# Phosphomevalonate kinase (PMVK), Bos taurus

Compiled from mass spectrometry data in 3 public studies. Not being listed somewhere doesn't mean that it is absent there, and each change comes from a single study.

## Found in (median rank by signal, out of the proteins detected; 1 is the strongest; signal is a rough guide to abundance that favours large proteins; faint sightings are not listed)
• rumen epithelium	rank 990 of 3000 (1 study)
• submandibular gland	rank 1400 of 3100 (1 study)
• kidney	rank 3100 of 5200 (1 study)